Title: Day 17 of hepatic differentiation versus undifferentiated human Ff-I01 iPSCs [1-255 of 5620]

Human Ff-I01 induced pluripotent stem cells were differentiated into hepatocyte-like cells with a stepwise 2D protocol. By day 17 the cells are maturing hepatocyte-like cells. Whole-cell proteomes are compared with those of the undifferentiated cells, and the medium differs between stages as part of the protocol.

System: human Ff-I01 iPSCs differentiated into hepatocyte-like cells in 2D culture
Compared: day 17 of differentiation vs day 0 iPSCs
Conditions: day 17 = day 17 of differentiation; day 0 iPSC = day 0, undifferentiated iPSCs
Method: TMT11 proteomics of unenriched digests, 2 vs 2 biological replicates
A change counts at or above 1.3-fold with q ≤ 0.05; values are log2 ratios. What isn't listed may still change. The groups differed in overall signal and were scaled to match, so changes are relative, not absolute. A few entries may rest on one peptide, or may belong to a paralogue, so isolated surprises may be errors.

Of 7983 proteins compared, 2864 were higher and 2756 lower in “day 17” than in “day 0 iPSC”.

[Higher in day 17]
Glutathione S-transferase A1 (GSTA1): +8.7, q=6e-05; Asialoglycoprotein receptor 2 (ASGR2): +8.2, q=9e-05; 17-beta-hydroxysteroid dehydrogenase type 2 (HSD17B2): +7.9, q=6e-05; Group XIIB secretory phospholipase A2-like protein (PLA2G12B): +7.7, q=6e-05; Glutathione hydrolase 1 proenzyme (GGT1): +7.7, q=6e-05; Asialoglycoprotein receptor 1 (ASGR1): +7.7, q=5e-05; Dual oxidase maturation factor 2 (DUOXA2): +7.7, q=0.0002; Aminopeptidase N (ANPEP): +7.6, q=5e-05; Flavin-containing monooxygenase 5 (FMO5): +7.5, q=8e-05; Protein S100-A14 (S100A14): +7.3, q=5e-05; Angiotensinogen (AGT): +7.3, q=8e-05; Microsomal triglyceride transfer protein large subunit (MTTP): +7.3, q=5e-05; Hydroxymethylglutaryl-CoA synthase, mitochondrial (HMGCS2): +7.2, q=0.0001; Vascular cell adhesion protein 1 (VCAM1): +7.2, q=5e-05; Long-chain-fatty-acid--CoA ligase 5 (ACSL5): +7.2, q=7e-05; Serine protease inhibitor Kazal-type 1 (SPINK1): +7.2, q=6e-05; Carbamoyl-phosphate synthase [ammonia], mitochondrial (CPS1): +7.1, q=5e-05.
Protein S100-A16 (S100A16): +6.9, q=5e-05; Fatty acid-binding protein, liver (FABP1): +6.8, q=7e-05; Hexokinase HKDC1 (HKDC1): +6.8, q=5e-05; Organic anion transporter 7 (SLC22A9): +6.7, q=0.0003; Glycine N-acyltransferase (GLYAT): +6.7, q=0.0003; Cell adhesion molecule CEACAM20 (CEACAM20): +6.6, q=0.0003; Mitochondrial glutamate carrier 2 (SLC25A18): +6.6, q=7e-05; Cathepsin B (CTSB): +6.6, q=5e-05; Iodotyrosine deiodinase 1 (IYD): +6.6, q=0.0002; Scavenger receptor class B member 1 (SCARB1): +6.5, q=6e-05; Fibrinogen-like protein 1 (FGL1): +6.5, q=0.0001; Mitochondrial carnitine/acylcarnitine carrier protein (SLC25A20): +6.5, q=6e-05; Receptor expression-enhancing protein 6 (REEP6): +6.5, q=6e-05; UDP-glucuronosyltransferase 2B11 (UGT2B11): +6.5, q=6e-05; Zinc finger BED domain-containing protein 2 (ZBED2): +6.5, q=0.0001; C-C motif chemokine 15 (CCL15): +6.5, q=0.0005; Retinol-binding protein 2 (RBP2): +6.4, q=7e-05.
Iroquois-class homeodomain protein IRX-6 (IRX6): +6.4, q=0.0002; ATP-binding cassette sub-family C member 3 (ABCC3): +6.4, q=0.0003; Cyclic GMP-AMP phosphodiesterase SMPDL3A (SMPDL3A): +6.4, q=6e-05; Protein-tyrosine kinase 2-beta (PTK2B): +6.3, q=6e-05; Nucleoredoxin-like protein 1 (NXNL1): +6.3, q=0.0001; Dipeptidyl peptidase 4 (DPP4): +6.3, q=6e-05; Gap junction beta-1 protein (GJB1): +6.3, q=7e-05; 3-ketoacyl-CoA thiolase, peroxisomal (ACAA1): +6.3, q=6e-05; Stomatin (STOM): +6.3, q=6e-05; Zymogen granule membrane protein 16 (ZG16): +6.3, q=0.0002; Inositol-trisphosphate 3-kinase A (ITPKA): +6.2, q=8e-05; Proton-coupled folate transporter (SLC46A1): +6.2, q=7e-05; 4-aminobutyrate aminotransferase, mitochondrial (ABAT): +6.2, q=6e-05; UDP-glucuronosyltransferase 2B7 (UGT2B7): +6.1, q=0.0004; Na(+)/H(+) exchange regulatory cofactor NHE-RF3 (PDZK1): +6.1, q=6e-05; Lymphocyte antigen 75 (LY75): +6.1, q=0.0003; Protein FAM151A (FAM151A): +6.1, q=6e-05.
Leucine-rich repeat transmembrane protein FLRT2 (FLRT2): +6.1, q=6e-05; Calpain-6 (CAPN6): +6.0, q=0.001; Carbonic anhydrase 4 (CA4): +6.0, q=6e-05; Diacylglycerol O-acyltransferase 1 (DGAT1): +6.0, q=0.0001; Mannosyl-oligosaccharide 1,2-alpha-mannosidase IA (MAN1A1): +5.9, q=6e-05; N(4)-(beta-N-acetylglucosaminyl)-L-asparaginase (AGA): +5.9, q=0.0002; Flavin-containing monooxygenase 1 (FMO1): +5.9, q=0.0001; 15-hydroxyprostaglandin dehydrogenase [NAD(+)] (HPGD): +5.9, q=0.0001; Overexpressed in colon carcinoma 1 protein (C12orf75): +5.8, q=0.0002; Mitochondrial coenzyme A transporter SLC25A42 (SLC25A42): +5.8, q=0.0004; Xaa-Pro aminopeptidase 2 (XPNPEP2): +5.8, q=0.0001; Sulfide:quinone oxidoreductase, mitochondrial (SQOR): +5.8, q=9e-05; Long-chain specific acyl-CoA dehydrogenase, mitochondrial (ACADL): +5.7, q=7e-05; Galectin-3 (LGALS3): +5.7, q=8e-05; Protein amnionless (AMN): +5.7, q=0.0001; Complement factor I (CFI): +5.7, q=6e-05; Monoacylglycerol lipase ABHD6 (ABHD6): +5.7, q=6e-05.
Paraneoplastic antigen Ma2 (PNMA2): +5.7, q=0.001; 1-acyl-sn-glycerol-3-phosphate acyltransferase gamma (AGPAT3): +5.7, q=9e-05; Coiled-coil domain-containing protein 175 (CCDC175): +5.7, q=0.002; Alpha-actinin-2 (ACTN2): +5.6, q=0.0002; CCAAT/enhancer-binding protein alpha (CEBPA): +5.6, q=0.0002; Peptidyl-prolyl cis-trans isomerase (FKBP11): +5.6, q=6e-05; Rho-related GTP-binding protein RhoB (RHOB): +5.6, q=6e-05; Tissue factor (F3): +5.6, q=0.0004; Melanoma inhibitory activity protein 2 (MIA2): +5.6, q=0.0003; Serum paraoxonase/arylesterase 2 (PON2): +5.5, q=0.0002; Starch-binding domain-containing protein 1 (STBD1): +5.5, q=6e-05; Angiopoietin-related protein 3 (ANGPTL3): +5.5, q=9e-05; Neuroblast differentiation-associated protein AHNAK (AHNAK): +5.5, q=6e-05; Lipopolysaccharide-binding protein (LBP): +5.5, q=0.0002; Glycine amidinotransferase, mitochondrial (GATM): +5.5, q=6e-05; ATP-binding cassette sub-family C member 6 (ABCC6): +5.5, q=0.0006; Phospholipid-transporting ATPase ABCA1 (ABCA1): +5.4, q=6e-05.
Zinc finger protein DPF3 (DPF3): +5.4, q=0.0002; Very long chain fatty acid elongase 1 (ELOVL1): +5.4, q=9e-05; Glypican-3 (GPC3): +5.4, q=6e-05; Solute carrier family 22 member 18 (SLC22A18): +5.4, q=8e-05; Long-chain-fatty-acid--CoA ligase 1 (ACSL1): +5.4, q=6e-05; Uncharacterized protein C6orf163 (C6orf163): +5.4, q=0.0009; Immunoglobulin superfamily member 1 (IGSF1): +5.4, q=6e-05; SH3 domain and tetratricopeptide repeat-containing protein 1 (SH3TC1): +5.3, q=0.0001; Hyaluronidase-1 (HYAL1): +5.3, q=0.0001; Prolyl 4-hydroxylase subunit alpha-1 (P4HA1): +5.3, q=6e-05; Solute carrier family 2, facilitated glucose transporter member 5 (SLC2A5): +5.3, q=0.0003; Interleukin-1 receptor accessory protein (IL1RAP): +5.3, q=0.0002; APOBEC1 complementation factor (A1CF): +5.3, q=6e-05; Regulator of G-protein signaling 3 (RGS3): +5.3, q=0.0001; Probable proline dehydrogenase 2 (PRODH2): +5.3, q=0.002; Ectonucleoside triphosphate diphosphohydrolase 5 (ENTPD5): +5.3, q=6e-05; Solute carrier organic anion transporter family member 2B1 (SLCO2B1): +5.3, q=0.0001.
Sterol O-acyltransferase 1 (SOAT1): +5.3, q=7e-05; Amine oxidase [flavin-containing] B (MAOB): +5.3, q=6e-05; N-acetylglucosamine-6-sulfatase (GNS): +5.3, q=6e-05; Sodium/glucose cotransporter 4 (SLC5A9): +5.2, q=0.0002; Cordon-bleu protein-like 1 (COBLL1): +5.2, q=0.0001; Methylmalonate-semialdehyde/malonate-semialdehyde dehydrogenase [acylating], mitochondrial (ALDH6A1): +5.2, q=6e-05; Mitochondrial pyruvate carrier 2 (MPC2): +5.2, q=0.0001; Kynureninase (KYNU): +5.2, q=0.0001; Estradiol 17-beta-dehydrogenase 11 (HSD17B11): +5.2, q=6e-05; IgG receptor FcRn large subunit p51 (FCGRT): +5.2, q=0.0001; Hepatocyte growth factor-like protein (MST1): +5.2, q=7e-05; Sushi domain-containing protein 2 (SUSD2): +5.2, q=7e-05; Fibronectin (FN1): +5.2, q=6e-05; Carboxypeptidase Q (CPQ): +5.2, q=0.0001; Short-chain specific acyl-CoA dehydrogenase, mitochondrial (ACADS): +5.1, q=9e-05; Peroxisomal acyl-coenzyme A oxidase 2 (ACOX2): +5.1, q=0.0001; Neutral amino acid transporter A (SLC1A4): +5.1, q=0.0001.
Carbohydrate sulfotransferase 9 (CHST9): +5.1, q=0.0003; Heparan-alpha-glucosaminide N-acetyltransferase (HGSNAT): +5.1, q=0.0001; Zinc transporter SLC39A7 (SLC39A7): +5.1, q=0.0003; Immunoglobulin superfamily DCC subclass member 4 (IGDCC4): +5.1, q=6e-05; Dipeptidyl peptidase 2 (DPP7): +5.1, q=7e-05; Transmembrane protein 120A (TMEM120A): +5.1, q=0.0001; Peroxisomal bifunctional enzyme (EHHADH): +5.1, q=6e-05; Sialin (SLC17A5): +5.1, q=0.0002; Lipase maturation factor 2 (LMF2): +5.1, q=6e-05.

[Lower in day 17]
POU domain, class 5, transcription factor 1 (POU5F1): -7.4, q=7e-05; Putative heat shock protein HSP 90-beta 4 (HSP90AB4P): -6.8, q=7e-05; FXYD domain-containing ion transport regulator 6 (FXYD6): -6.5, q=0.0003; Thymosin beta-15B (TMSB15B): -6.2, q=9e-05; Cationic amino acid transporter 3 (SLC7A3): -6.1, q=9e-05; Nuclear transcription factor Y subunit alpha (NFYA): -6.1, q=0.0003; Ubiquitin carboxyl-terminal hydrolase isozyme L1 (UCHL1): -6.1, q=5e-05; Developmental pluripotency-associated protein 4 (DPPA4): -6.0, q=0.0001; Thy-1 membrane glycoprotein (THY1): -6.0, q=0.0002; Adipose-secreted signaling protein (ADISSP): -5.9, q=9e-05; Nuclear autoantigenic sperm protein (NASP): -5.9, q=6e-05; Protein Mis18-beta (OIP5): -5.8, q=0.0002; Gamma-synuclein (SNCG): -5.4, q=0.0006; Spindle and kinetochore-associated protein 2 (SKA2): -5.4, q=0.0001; Sodium/potassium-transporting ATPase subunit alpha-2 (ATP1A2): -5.4, q=0.0008; Serine/threonine-protein kinase greatwall (MASTL): -5.4, q=0.0002; Hypoxanthine-guanine phosphoribosyltransferase (HPRT1): -5.4, q=8e-05; Diphosphoinositol polyphosphate phosphohydrolase 3-alpha (NUDT10): -5.4, q=0.0005; Fibrinogen silencer-binding protein (FSBP): -5.3, q=0.0003; DNA polymerase epsilon subunit 3 (POLE3): -5.2, q=8e-05; Polypyrimidine tract-binding protein 2 (PTBP2): -5.2, q=7e-05; Ubiquitin-conjugating enzyme E2 C (UBE2C): -5.2, q=0.0006; Neuromodulin (GAP43): -5.2, q=0.0003; Non-specific protein-tyrosine kinase (LCK): -5.2, q=0.0001; TIMELESS-interacting protein (TIPIN): -5.1, q=0.001; Apoptosis-associated speck-like protein containing a CARD (PYCARD): -5.0, q=0.0004.
DNA replication complex GINS protein SLD5 (GINS4): -5.0, q=0.0005; Ubiquitin-conjugating enzyme E2 T (UBE2T): -5.0, q=0.0004; Cyclin-dependent kinase 1 (CDK1): -5.0, q=6e-05; Cellular retinoic acid-binding protein 1 (CRABP1): -4.9, q=6e-05; E3 ubiquitin-protein ligase TRIM22 (TRIM22): -4.9, q=0.0009; Protein SAAL1 (SAAL1): -4.9, q=0.0002; Homeobox protein SIX4 (SIX4): -4.9, q=0.0004; DNA replication complex GINS protein PSF2 (GINS2): -4.8, q=0.0005; Inositol-3-phosphate synthase 1 (ISYNA1): -4.8, q=8e-05; G2/mitotic-specific cyclin-B1 (CCNB1): -4.7, q=0.0001; Ubiquitin/ISG15-conjugating enzyme E2 L6 (UBE2L6): -4.7, q=0.0009; Importin subunit alpha-1 (KPNA2): -4.7, q=6e-05; DNA primase small subunit (PRIM1): -4.7, q=0.0001; DNA topoisomerase 2-alpha (TOP2A): -4.7, q=6e-05; Thymidylate synthase (TYMS): -4.7, q=0.0005; Beta-adducin (ADD2): -4.7, q=6e-05; Condensin complex subunit 1 (NCAPD2): -4.7, q=0.0001; Secreted frizzled-related protein 2 (SFRP2): -4.7, q=0.0005; Rho GTPase-activating protein 19 (ARHGAP19): -4.6, q=0.0005; Transcription factor E2-alpha (TCF3): -4.6, q=0.0006; WD repeat and HMG-box DNA-binding protein 1 (WDHD1): -4.6, q=7e-05; Acidic leucine-rich nuclear phosphoprotein 32 family member E (ANP32E): -4.6, q=7e-05; Cell division cycle-associated 7-like protein (CDCA7L): -4.6, q=0.0003; Creatine kinase U-type, mitochondrial (CKMT1A): -4.6, q=8e-05; Kinesin-like protein KIF2C (KIF2C): -4.5, q=7e-05; DNA ligase 1 (LIG1): -4.5, q=6e-05.
Ubiquitin-conjugating enzyme E2 E1 (UBE2E1): -4.5, q=0.0002; Fibronectin type III and SPRY domain-containing protein 1 (FSD1): -4.5, q=0.001; Aldo-keto reductase family 1 member B1 (AKR1B1): -4.5, q=7e-05; SKA complex subunit 1 (SKA1): -4.5, q=0.0002; Serine/threonine-protein kinase PLK1 (PLK1): -4.5, q=0.0001; Kinesin-like protein KIF11 (KIF11): -4.5, q=6e-05; Protein Mis18-alpha (MIS18A): -4.5, q=0.0002; Transcription factor 7-like 1 (TCF7L1): -4.5, q=0.0002; F5H1R7: -4.5, q=0.0002; Bifunctional phosphoribosylaminoimidazole carboxylase/phosphoribosylaminoimidazole succinocarboxamide synthetase (PAICS): -4.5, q=8e-05; Thymidine kinase (TK1): -4.4, q=0.0001; Arsenite methyltransferase (AS3MT): -4.4, q=0.0001; WD repeat-containing protein WRAP73 (WRAP73): -4.4, q=0.0001; DNA replication licensing factor MCM6 (MCM6): -4.4, q=6e-05; DNA polymerase epsilon subunit 4 (POLE4): -4.4, q=0.0002; Oxysterol-binding protein-related protein 1 (OSBPL1A): -4.4, q=0.0005; Cytosolic acyl coenzyme A thioester hydrolase (ACOT7): -4.4, q=6e-05; LINE-1 type transposase domain-containing protein 1 (L1TD1): -4.4, q=0.0003; Neuronal membrane glycoprotein M6-b (GPM6B): -4.3, q=0.0004; Ubiquitin-conjugating enzyme E2 E2 (UBE2E2): -4.3, q=8e-05; Ribonucleoside-diphosphate reductase subunit M2 (RRM2): -4.3, q=7e-05; RNA-binding protein Nova-2 (NOVA2): -4.3, q=0.001; Kinetochore protein Spc24 (SPC24): -4.3, q=0.0002; DNA replication licensing factor MCM3 (MCM3): -4.3, q=6e-05; DNA replication licensing factor MCM2 (MCM2): -4.3, q=6e-05; DNA replication licensing factor MCM7 (MCM7): -4.3, q=6e-05.
DNA replication complex GINS protein PSF3 (GINS3): -4.3, q=0.0002; OX-2 membrane glycoprotein (CD200): -4.3, q=0.0004; Embryonal Fyn-associated substrate (EFS): -4.3, q=0.0008; Protein ECT2 (ECT2): -4.3, q=0.0002; GMP synthase [glutamine-hydrolyzing] (GMPS): -4.2, q=6e-05; Phosphoribosyltransferase domain-containing protein 1 (PRTFDC1): -4.2, q=0.0001; Leucine-rich repeat-containing protein 20 (LRRC20): -4.2, q=0.0004; Dual specificity protein kinase TTK (TTK): -4.2, q=0.0002; Pseudouridylate synthase 7 homolog (PUS7): -4.2, q=0.0003; Sal-like protein 2 (SALL2): -4.2, q=0.0001; Protein RCC2 (RCC2): -4.2, q=9e-05; Selenide, water dikinase 1 (SEPHS1): -4.2, q=7e-05; D-3-phosphoglycerate dehydrogenase (PHGDH): -4.2, q=6e-05; Acyl-CoA-binding domain-containing protein 6 (ACBD6): -4.1, q=0.0001; Securin (PTTG1): -4.1, q=0.0008; Serine/threonine-protein kinase WNK2 (WNK2): -4.1, q=0.0006; Ribose-phosphate pyrophosphokinase 1 (PRPS1): -4.1, q=7e-05; Branched-chain-amino-acid aminotransferase, cytosolic (BCAT1): -4.1, q=0.0001; Condensin complex subunit 3 (NCAPG): -4.1, q=0.0005; Lymphoid-specific helicase (HELLS): -4.1, q=0.0001; REST corepressor 2 (RCOR2): -4.1, q=0.0004; DNA-binding protein inhibitor ID-1 (ID1): -4.1, q=0.0003; E3 ISG15--protein ligase HERC5 (HERC5): -4.1, q=0.002; Acyl-CoA-binding domain-containing protein 7 (ACBD7): -4.1, q=0.0002; Kinesin heavy chain isoform 5A (KIF5A): -4.0, q=0.002; DNA replication licensing factor MCM4 (MCM4): -4.0, q=0.0005.
Four and a half LIM domains protein 1 (FHL1): -4.0, q=0.0001; DNA (cytosine-5)-methyltransferase 3B (DNMT3B): -4.0, q=7e-05; Oxidized purine nucleoside triphosphate hydrolase (NUDT1): -4.0, q=0.0001; N-alpha-acetyltransferase 40 (NAA40): -4.0, q=0.0002; Probable bifunctional dTTP/UTP pyrophosphatase/methyltransferase protein (ASMTL): -4.0, q=7e-05; CDKN2AIP N-terminal-like protein (CDKN2AIPNL): -4.0, q=0.001; Adenylosuccinate synthetase isozyme 1 (ADSS1): -4.0, q=0.0004; Tubulin alpha-4A chain (TUBA4A): -4.0, q=9e-05; DNA-directed RNA polymerase III subunit RPC7 (POLR3G): -4.0, q=0.001; Phosphoribosylformylglycinamidine synthase (PFAS): -4.0, q=7e-05; Thymosin beta-4 (TMSB4X): -4.0, q=0.001; Pachytene checkpoint protein 2 homolog (TRIP13): -4.0, q=0.0002; Craniofacial development protein 1 (CFDP1): -4.0, q=0.0001; Influenza virus NS1A-binding protein (IVNS1ABP): -3.9, q=0.0001; Transcription factor 12 (TCF12): -3.9, q=0.0003; Proliferating cell nuclear antigen (PCNA): -3.9, q=6e-05; Disks large-associated protein 5 (DLGAP5): -3.9, q=0.001; Hsp70-binding protein 1 (HSPBP1): -3.9, q=0.0001; Signal transducer and activator of transcription (STAT5A): -3.9, q=0.001; Structural maintenance of chromosomes protein 2 (SMC2): -3.9, q=7e-05; Centromere protein H (CENPH): -3.9, q=0.0001; Mini-chromosome maintenance complex-binding protein (MCMBP): -3.9, q=0.0001; Semaphorin-6A (SEMA6A): -3.8, q=0.006.

Hallmark hepatocyte proteins rise more than 100-fold, among them the asialoglycoprotein receptor subunits ASGR1 and ASGR2, CPS1 of the urea cycle, FABP1, HMGCS2 and GSTA1. Cell-cycle and DNA replication proteins such as MASTL, SKA2, GINS4 and UBE2C fall, consistent with the cells leaving the proliferative state.